PC 41:0

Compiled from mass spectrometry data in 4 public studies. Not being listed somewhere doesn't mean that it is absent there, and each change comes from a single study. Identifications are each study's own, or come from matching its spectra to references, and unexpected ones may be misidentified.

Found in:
- medulla (Mus musculus) [2 studies]
- midbrain (Mus musculus) [2 studies]
- pons (Mus musculus) [2 studies]
- thalamus (Mus musculus) [2 studies]
- 22Rv1 cells (Homo sapiens) [1 study]
- kidney (Mus musculus) [1 study]
- cerebellum (Mus musculus) [1 study]
- hypothalamus (Mus musculus) [1 study]
- basal ganglia (Mus musculus) [1 study]

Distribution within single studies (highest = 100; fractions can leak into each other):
- Mus musculus: medulla 100, pons 77, cerebellum 57, thalamus 46, down to cerebral cortex 1

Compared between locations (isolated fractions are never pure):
- brain regions of 92-week-old wild-type C57BL/6N mice; cerebellum vs cerebral cortex: 40-fold higher (n=16)